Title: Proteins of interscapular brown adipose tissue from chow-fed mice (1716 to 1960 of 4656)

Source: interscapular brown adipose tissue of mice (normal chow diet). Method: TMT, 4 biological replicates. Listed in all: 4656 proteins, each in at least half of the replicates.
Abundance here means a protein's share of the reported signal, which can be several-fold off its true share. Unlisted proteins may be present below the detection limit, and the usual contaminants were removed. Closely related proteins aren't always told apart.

Myl9 (Myosin regulatory light polypeptide 9) [Q9CQ19]: 0.016%; Pcbp3 (Poly(rC)-binding protein 3) [P57722]: 0.016%; Fmr1 (Fragile X messenger ribonucleoprotein 1) [P35922]: 0.016%; Vps4b (Vacuolar protein sorting-associated protein 4B) [P46467]: 0.016%; Akr1b10 (G5E895_MOUSE MCG142264, isoform CRA_b) [G5E895]: 0.016%; Pdk4 ([Pyruvate dehydrogenase (acetyl-transferring)] kinase isozyme 4, mitochondrial) [O70571]: 0.016%; Zfyve16 (Zinc finger FYVE domain-containing protein 16) [Q80U44]: 0.016%; Ttc7b (Tetratricopeptide repeat protein 7B) [E9Q6P5]: 0.015%; Tmem65 (Transmembrane protein 65) [Q4VAE3]: 0.015%; Dnpep (Aspartyl aminopeptidase) [Q9Z2W0]: 0.015%; Diap1 (E9PV41_MOUSE Protein diaphanous homolog 1) [E9PV41]: 0.015%; Maip1 (m-AAA protease-interacting protein 1, mitochondrial) [Q8BHE8]: 0.015%; Rps25 (Small ribosomal subunit protein eS25) [P62852]: 0.015%; Khsrp (Far upstream element-binding protein 2) [Q3U0V1]: 0.015%; Ncam1 (Neural cell adhesion molecule 1) [P13595]: 0.015%; Map2k2 (Dual specificity mitogen-activated protein kinase kinase 2) [Q63932]: 0.015%; Skic3 (Superkiller complex protein 3) [F8VPK0]: 0.015%; Coq4 (Ubiquinone biosynthesis protein COQ4 homolog, mitochondrial) [Q8BGB8]: 0.015%; Pycr3 (Pyrroline-5-carboxylate reductase 3) [Q9DCC4]: 0.015%; Aars2 (Alanine--tRNA ligase, mitochondrial) [Q14CH7]: 0.015%; Tmtc3 (Protein O-mannosyl-transferase TMTC3) [Q8BRH0]: 0.015%; Mapk1 (Mitogen-activated protein kinase 1) [P63085]: 0.015%.
Kng2 (Q6S9I0_MOUSE Kng2 protein) [Q6S9I0]: 0.015%; Rpl28 (Large ribosomal subunit protein eL28) [P41105]: 0.015%; Timm21 (Mitochondrial import inner membrane translocase subunit Tim21) [Q8CCM6]: 0.015%; Snx1 (Q6NZD2_MOUSE Sorting nexin 1) [Q6NZD2]: 0.015%; Emc4 (ER membrane protein complex subunit 4) [Q9CZX9]: 0.015%; Txnl1 (Thioredoxin-like protein 1) [Q8CDN6]: 0.015%; Rusf1 (RUS family member 1) [Q91W34]: 0.015%; Tax1bp1 (Tax1-binding protein 1 homolog) [Q3UKC1]: 0.015%; Ndufaf4 (NADH dehydrogenase [ubiquinone] 1 alpha subcomplex assembly factor 4) [Q9D1H6]: 0.015%; Ddx20 (Probable ATP-dependent RNA helicase DDX20) [Q9JJY4]: 0.015%; Taok1 (Serine/threonine-protein kinase TAO1) [Q5F2E8]: 0.015%; Hint1 (Adenosine 5'-monophosphoramidase HINT1) [P70349]: 0.015%; Chmp2a (Charged multivesicular body protein 2a) [Q9DB34]: 0.015%; Rpl21 (Large ribosomal subunit protein eL21) [O09167]: 0.015%; Gucy1a2 (F8VQK3_MOUSE Protein Gucy1a2) [F8VQK3]: 0.015%; Pex5 (Peroxisomal targeting signal 1 receptor) [O09012]: 0.015%; Sh3bgrl (Adapter Sh3bgrl) [Q9JJU8]: 0.015%; Zc3h4 (Zinc finger CCCH domain-containing protein 4) [Q6ZPZ3]: 0.015%; Ppm1g (Protein phosphatase 1G) [Q61074]: 0.015%; Fubp3 (A2AJ72_MOUSE MCG130458) [A2AJ72]: 0.015%; Dnajb1 (DnaJ homolog subfamily B member 1) [Q9QYJ3]: 0.015%; Lpcat3 (Lysophospholipid acyltransferase 5) [Q91V01]: 0.015%.
Tamm41 (Phosphatidate cytidylyltransferase, mitochondrial) [Q3TUH1]: 0.015%; Xpnpep1 (Xaa-Pro aminopeptidase 1) [Q6P1B1]: 0.015%; Mrpl16 (Large ribosomal subunit protein uL16m) [Q99N93]: 0.015%; Mmrn2 (Multimerin-2) [A6H6E2]: 0.015%; Pitpnc1 (Cytoplasmic phosphatidylinositol transfer protein 1) [Q8K4R4]: 0.015%; Copg2 (Coatomer subunit gamma-2) [Q9QXK3]: 0.015%; Mkrn2 (E3 ubiquitin-protein ligase makorin-2) [Q9ERV1]: 0.015%; Ap2s1 (AP-2 complex subunit sigma) [P62743]: 0.015%; Fam177a1 (Protein FAM177A1) [Q8BR63]: 0.015%; Macroh2a2 (Core histone macro-H2A.2) [Q8CCK0]: 0.015%; Kbtbd11 (Kelch repeat and BTB domain-containing protein 11) [Q8BNW9]: 0.015%; Dnaja2 (DnaJ homolog subfamily A member 2) [Q9QYJ0]: 0.015%; Xpnpep3 (Xaa-Pro aminopeptidase 3) [B7ZMP1]: 0.015%; Adss2 (Adenylosuccinate synthetase isozyme 2) [P46664]: 0.015%; Col12a1 (Collagen alpha-1(XII) chain) [Q60847]: 0.015%; Myl1 (Myosin light chain 1/3, skeletal muscle isoform) [P05977]: 0.015%; Slc27a4 (Long-chain fatty acid transport protein 4) [Q91VE0]: 0.015%; Gtf2f2 (General transcription factor IIF subunit 2) [Q8R0A0]: 0.015%; Pdlim1 (PDZ and LIM domain protein 1) [O70400]: 0.015%; Tpd52 (Tumor protein D52) [Q62393]: 0.015%; Ppp1cb (Serine/threonine-protein phosphatase PP1-beta catalytic subunit) [P62141]: 0.015%; Cryzl1 (Quinone oxidoreductase-like protein 1) [Q921W4]: 0.015%.
Bicd2 (Protein bicaudal D homolog 2) [Q921C5]: 0.015%; Mlst8 (Target of rapamycin complex subunit LST8) [Q9DCJ1]: 0.015%; Cd248 (Endosialin) [Q91V98]: 0.015%; Sars1 (Serine--tRNA ligase, cytoplasmic) [P26638]: 0.015%; Rbm14 (RNA-binding protein 14) [Q8C2Q3]: 0.015%; Tcea1 (Transcription elongation factor A protein 1) [P10711]: 0.015%; Nup93 (Nuclear pore complex protein Nup93) [Q8BJ71]: 0.015%; Pdia6 (Q3TML0_MOUSE Protein disulfide-isomerase A6) [Q3TML0]: 0.015%; Fam136a (Protein FAM136A) [Q9CR98]: 0.015%; Ebna1bp2 (Probable rRNA-processing protein EBP2) [Q9D903]: 0.015%; Rfk (Riboflavin kinase) [Q8CFV9]: 0.015%; U2surp (U2 snRNP-associated SURP motif-containing protein) [Q6NV83]: 0.015%; Zw10 (Centromere/kinetochore protein zw10 homolog) [O54692]: 0.015%; Cdk11b (Cyclin-dependent kinase 11B) [P24788]: 0.015%; Nfu1 (NFU1 iron-sulfur cluster scaffold homolog, mitochondrial) [Q9QZ23]: 0.015%; M6pr (Cation-dependent mannose-6-phosphate receptor) [P24668]: 0.015%; Gmpr2 (GMP reductase 2) [Q99L27]: 0.015%; Fam13a (Protein FAM13A) [Q8BGI4]: 0.015%; Ttr (Transthyretin) [P07309]: 0.015%; Ltf (Lactotransferrin) [P08071]: 0.015%; Rer1 (Protein RER1) [Q9CQU3]: 0.015%; Itga7 (Integrin alpha-7) [Q61738]: 0.015%.
Glrx2 (Glutaredoxin-2, mitochondrial) [Q923X4]: 0.015%; Uqcrh (Cytochrome b-c1 complex subunit 6, mitochondrial) [P99028]: 0.015%; Slfn5 (Schlafen family member 5) [Q8CBA2]: 0.015%; Ppt1 (Palmitoyl-protein thioesterase 1) [O88531]: 0.015%; Nmi (N-myc-interactor) [O35309]: 0.014%; Klkb1 (Plasma kallikrein) [P26262]: 0.014%; Rbm5 (RNA-binding protein 5) [Q91YE7]: 0.014%; Rexo2 (Oligoribonuclease, mitochondrial) [Q9D8S4]: 0.014%; Coro1b (Coronin-1B) [Q9WUM3]: 0.014%; Iah1 (Isoamyl acetate-hydrolyzing esterase 1 homolog) [Q9DB29]: 0.014%; Slc25a24 (Mitochondrial adenyl nucleotide antiporter SLC25A24) [Q8BMD8]: 0.014%; Scly (Selenocysteine lyase) [Q9JLI6]: 0.014%; Mbnl2 (Muscleblind-like protein 2) [Q8C181]: 0.014%; S100a9 (Protein S100-A9) [P31725]: 0.014%; Hectd1 (F8WIE5_MOUSE E3 ubiquitin-protein ligase HECTD1) [F8WIE5]: 0.014%; Jcad (Junctional cadherin 5-associated protein) [Q5DTX6]: 0.014%; Lonp2 (Lon protease homolog 2, peroxisomal) [Q9DBN5]: 0.014%; Nos3 (Nitric oxide synthase 3) [P70313]: 0.014%; Ubl4a (Ubiquitin-like protein 4A) [P21126]: 0.014%; Ehd3 (EH domain-containing protein 3) [Q9QXY6]: 0.014%; Vamp3 (Vesicle-associated membrane protein 3) [P63024]: 0.014%; Dmd (Dystrophin) [P11531]: 0.014%.
Rigi (Antiviral innate immune response receptor RIG-I) [Q6Q899]: 0.014%; Nop16 (Nucleolar protein 16) [Q9CPT5]: 0.014%; Elavl1 (ELAV-like protein 1) [P70372]: 0.014%; Fmnl1 (Formin-like protein 1) [Q9JL26]: 0.014%; Gcsh (Glycine cleavage system H protein, mitochondrial) [Q91WK5]: 0.014%; Mprip (Myosin phosphatase Rho-interacting protein) [P97434]: 0.014%; Clpb (Mitochondrial disaggregase) [Q60649]: 0.014%; Gm3839 (Glyceraldehyde-3-phosphate dehydrogenase) [S4R1W1]: 0.014%; Puf60 (Poly(U)-binding-splicing factor PUF60) [Q3UEB3]: 0.014%; Dock7 (Dedicator of cytokinesis protein 7) [Q8R1A4]: 0.014%; Txndc5 (Thioredoxin domain-containing protein 5) [Q91W90]: 0.014%; Prmt1 (Protein arginine N-methyltransferase 1) [Q9JIF0]: 0.014%; Hspa12a (Heat shock 70 kDa protein 12A) [Q8K0U4]: 0.014%; Ppox (Protoporphyrinogen oxidase) [P51175]: 0.014%; Cbx3 (Chromobox protein homolog 3) [P23198]: 0.014%; Mrps7 (Small ribosomal subunit protein uS7m) [Q80X85]: 0.014%; Dnajc15 (DnaJ homolog subfamily C member 15) [Q78YY6]: 0.014%; Ighg2c (F6TQW2_MOUSE Protein Ighg2c) [F6TQW2]: 0.014%; Ppp2r5c (Serine/threonine-protein phosphatase 2A 56 kDa regulatory subunit gamma isoform) [Q60996]: 0.014%; Tbca (Tubulin-specific chaperone A) [P48428]: 0.014%; Trim2 (Tripartite motif-containing protein 2) [Q9ESN6]: 0.014%; Mark2 (Serine/threonine-protein kinase MARK2) [Q05512]: 0.014%.
Fbxo6 (F-box only protein 6) [Q9QZN4]: 0.014%; Baz1b (Tyrosine-protein kinase BAZ1B) [Q9Z277]: 0.014%; Prrc1 (Protein PRRC1) [Q3UPH1]: 0.014%; Cpne3 (Copine-3) [Q8BT60]: 0.014%; Guf1 (Translation factor Guf1, mitochondrial) [Q8C3X4]: 0.014%; Vps39 (Vam6/Vps39-like protein) [Q8R5L3]: 0.014%; Ptpn12 (Tyrosine-protein phosphatase non-receptor type 12) [P35831]: 0.014%; Tuba3a (Tubulin alpha-3 chain) [P05214]: 0.014%; Vps16 (G3X8X7_MOUSE Vacuolar protein sorting 16 (Yeast)) [G3X8X7]: 0.014%; Dpep1 (Dipeptidase 1) [P31428]: 0.014%; Jak1 (Tyrosine-protein kinase JAK1) [P52332]: 0.014%; Stoml2 (Stomatin-like protein 2, mitochondrial) [Q99JB2]: 0.014%; Prkar1a (cAMP-dependent protein kinase type I-alpha regulatory subunit) [Q9DBC7]: 0.014%; Lsm4 (U6 snRNA-associated Sm-like protein LSm4) [Q9QXA5]: 0.014%; Arl2 (ADP-ribosylation factor-like protein 2) [Q9D0J4]: 0.014%; Taco1 (Translational activator of cytochrome c oxidase 1) [Q8K0Z7]: 0.014%; Armc1 (Armadillo repeat-containing protein 1) [Q9D7A8]: 0.014%; Stub1 (E3 ubiquitin-protein ligase CHIP) [Q9WUD1]: 0.014%; Pdlim7 (PDZ and LIM domain protein 7) [Q3TJD7]: 0.014%; Fn3krp (Ketosamine-3-kinase) [Q8K274]: 0.014%; Slc38a10 (Solute carrier family 38 member 10) [Q5I012]: 0.014%; Stat5a (Signal transducer and activator of transcription 5A) [P42230]: 0.014%.
Galk1 (Galactokinase) [Q9R0N0]: 0.014%; Smap1 (Stromal membrane-associated protein 1) [Q91VZ6]: 0.014%; Chmp3 (Charged multivesicular body protein 3) [Q9CQ10]: 0.014%; Pdpr (Pyruvate dehydrogenase phosphatase regulatory subunit, mitochondrial) [Q7TSQ8]: 0.014%; Chchd7 (Coiled-coil-helix-coiled-coil-helix domain-containing protein 7) [Q8K2Q5]: 0.014%; Cdh2 (Cadherin-2) [P15116]: 0.014%; Gstt3 (Glutathione S-transferase theta-3) [Q99L20]: 0.014%; Stx12 (Syntaxin-12) [Q9ER00]: 0.014%; Dag1 (Dystroglycan 1) [Q62165]: 0.014%; TCAIM (T-cell activation inhibitor, mitochondrial) [Q66JZ4]: 0.014%; Atp6v1h (V-type proton ATPase subunit H) [Q8BVE3]: 0.014%; Cars1 (Cysteine--tRNA ligase, cytoplasmic) [Q9ER72]: 0.014%; Gnpda1 (Glucosamine-6-phosphate deaminase 1) [O88958]: 0.014%; L2hgdh (L-2-hydroxyglutarate dehydrogenase, mitochondrial) [Q91YP0]: 0.014%; Slc25a15 (Mitochondrial ornithine transporter 1) [Q9WVD5]: 0.014%; Fundc2 (FUN14 domain-containing protein 2) [Q9D6K8]: 0.014%; Atp8a1 (Phospholipid-transporting ATPase IA) [P70704]: 0.014%; Lias (Lipoyl synthase, mitochondrial) [Q99M04]: 0.014%; Gap43 (Neuromodulin) [P06837]: 0.014%; Crkl (Crk-like protein) [P47941]: 0.014%; Ak1 (Adenylate kinase isoenzyme 1) [Q9R0Y5]: 0.014%; Pck2 (Phosphoenolpyruvate carboxykinase [GTP], mitochondrial) [Q8BH04]: 0.014%.
Tsfm (Elongation factor Ts, mitochondrial) [Q9CZR8]: 0.014%; Mtfp1 (Mitochondrial fission process protein 1) [Q9CRB8]: 0.014%; Kank3 (KN motif and ankyrin repeat domain-containing protein 3) [Q9Z1P7]: 0.014%; Gabarapl2 (Gamma-aminobutyric acid receptor-associated protein-like 2) [P60521]: 0.014%; Asrgl1 (Isoaspartyl peptidase/L-asparaginase) [Q8C0M9]: 0.014%; Nup50 (Nuclear pore complex protein Nup50) [Q9JIH2]: 0.014%; Tmem109 (Voltage-gated monoatomic cation channel TMEM109) [Q3UBX0]: 0.014%; Tbcd (Tubulin-specific chaperone D) [Q8BYA0]: 0.014%; Tap2 (Antigen peptide transporter 2) [P36371]: 0.014%; Prmt5 (Protein arginine N-methyltransferase 5) [Q8CIG8]: 0.014%; Gnpda2 (Glucosamine-6-phosphate deaminase 2) [Q9CRC9]: 0.014%; Icam1 (Intercellular adhesion molecule 1) [P13597]: 0.014%; Dnajc8 (DnaJ homolog subfamily C member 8) [Q6NZB0]: 0.014%; Rab4b (Ras-related protein Rab-4B) [Q91ZR1]: 0.014%; QNG1 (Queuosine 5'-phosphate N-glycosylase/hydrolase) [G3X8U3]: 0.014%; Osbpl11 (Oxysterol-binding protein-related protein 11) [Q8CI95]: 0.014%; Eif1a (Eukaryotic translation initiation factor 1A) [Q60872]: 0.014%; Clasp1 (E9Q6L0_MOUSE CLIP-associating protein 1) [E9Q6L0]: 0.013%; Galm (Galactose mutarotase) [Q8K157]: 0.013%; Rragc (Ras-related GTP-binding protein C) [Q99K70]: 0.013%; Synm (Synemin) [Q70IV5]: 0.013%; Kif1c (Kinesin-like protein KIF1C) [O35071]: 0.013%.
Gda (Guanine deaminase) [Q9R111]: 0.013%; Zc3hav1 (D3Z5I1_MOUSE Zinc finger CCCH-type antiviral protein 1) [D3Z5I1]: 0.013%; Smarca4 (SWI/SNF-related matrix-associated actin-dependent regulator of chromatin subfamily A member 4) [Q3TKT4]: 0.013%; Ptpa (Serine/threonine-protein phosphatase 2A activator) [P58389]: 0.013%; Map1s (Microtubule-associated protein 1S) [Q8C052]: 0.013%; Cd2ap (CD2-associated protein) [Q9JLQ0]: 0.013%; Dhodh (Dihydroorotate dehydrogenase (quinone), mitochondrial) [O35435]: 0.013%; Psip1 (PC4 and SFRS1-interacting protein) [Q99JF8]: 0.013%; Gstm5 (Glutathione S-transferase Mu 5) [P48774]: 0.013%; Cttn (Src substrate cortactin) [Q60598]: 0.013%; Ctsz (Cathepsin Z) [Q9WUU7]: 0.013%; Snx2 (Sorting nexin-2) [Q9CWK8]: 0.013%; Mybpc1 (D3YU50_MOUSE Protein Mybpc1) [D3YU50]: 0.013%; Rbm26 (RNA-binding protein 26) [Q6NZN0]: 0.013%; Amy1 (Alpha-amylase 1) [P00687]: 0.013%; Prrc2a (Protein PRRC2A) [Q7TSC1]: 0.013%; Ftl1 (Ferritin light chain 1) [P29391]: 0.013%; Map2k3 (Dual specificity mitogen-activated protein kinase kinase 3) [O09110]: 0.013%; Ldhd (Probable D-lactate dehydrogenase, mitochondrial) [Q7TNG8]: 0.013%; Fry (Protein furry homolog) [E9Q8I9]: 0.013%; Pip4k2a (Phosphatidylinositol 5-phosphate 4-kinase type-2 alpha) [O70172]: 0.013%; Trappc12 (Trafficking protein particle complex subunit 12) [Q8K2L8]: 0.013%.
Mup2 (Major urinary protein 2) [P11589]: 0.013%; Fhl1 (A2AEX6_MOUSE Four and a half LIM domains protein 1) [A2AEX6]: 0.013%; Insr (Insulin receptor) [P15208]: 0.013%; Mrps11 (Small ribosomal subunit protein uS11m) [Q9DCA2]: 0.013%; Eif4a3 (Eukaryotic initiation factor 4A-III) [Q91VC3]: 0.013%; Swap70 (Switch-associated protein 70) [Q6A028]: 0.013%; Gosr1 (Golgi SNAP receptor complex member 1) [O88630]: 0.013%; Ampd2 (AMP deaminase 2) [Q9DBT5]: 0.013%; Tubb2a (Tubulin beta-2A chain) [Q7TMM9]: 0.013%; Pea15 (Astrocytic phosphoprotein PEA-15) [Q62048]: 0.013%; Vps33a (Vacuolar protein sorting-associated protein 33A) [Q9D2N9]: 0.013%; Pde12 (2',5'-phosphodiesterase 12) [Q3TIU4]: 0.013%; Nup133 (Nuclear pore complex protein Nup133) [Q8R0G9]: 0.013%; Pmm1 (Phosphomannomutase 1) [O35621]: 0.013%; Ddi2 (Protein DDI1 homolog 2) [A2ADY9]: 0.013%; Npc1 (NPC intracellular cholesterol transporter 1) [O35604]: 0.013%; Arl6ip1 (ADP-ribosylation factor-like protein 6-interacting protein 1) [Q9JKW0]: 0.013%; Ndufaf1 (Complex I intermediate-associated protein 30, mitochondrial) [Q9CWX2]: 0.013%; Lsm12 (Protein LSM12) [Q9D0R8]: 0.013%; Steap3 (Metalloreductase STEAP3) [Q8CI59]: 0.013%; Mief1 (Mitochondrial dynamics protein MID51) [Q8BGV8]: 0.013%; Usp25 (Ubiquitin carboxyl-terminal hydrolase 25) [P57080]: 0.013%.
Gstt1 (Glutathione S-transferase theta-1) [Q64471]: 0.013%; Rnpep (Aminopeptidase B) [Q8VCT3]: 0.013%; Ddx19a (ATP-dependent RNA helicase DDX19A) [Q61655]: 0.013%.